Aspartyl/glutamyl-tRNA(Asn/Gln) amidotransferase subunit B (gatB), Zymomonas mobilis

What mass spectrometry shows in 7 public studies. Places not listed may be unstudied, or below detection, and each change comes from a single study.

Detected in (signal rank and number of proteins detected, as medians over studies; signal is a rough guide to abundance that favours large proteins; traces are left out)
  cultured cells; no. 130 of 1500 (7 studies, 94 to 200)

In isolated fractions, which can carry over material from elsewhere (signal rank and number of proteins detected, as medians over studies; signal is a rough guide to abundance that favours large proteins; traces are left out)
  cultured cells, culture medium; no. 150 of 1200 (1 study)

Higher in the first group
  Zymomonas mobilis ZM4 cultures grown anaerobically | 100% hydrolysate vs minimal medium | 1.6× (n=3)

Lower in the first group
  extracellular fraction (culture supernatant) of Zymomonas mobilis ZM4 expressing Caulobacter crescentus glycosyl hydrolase GH3 | cellobiose-adapted growth vs glucose growth | 1.8× (n=3)
  extracellular fraction (culture supernatant) of Zymomonas mobilis ZM4 expressing Caulobacter crescentus glycosyl hydrolase GH3 | sucrose-adapted growth vs glucose growth | 1.8× (n=3)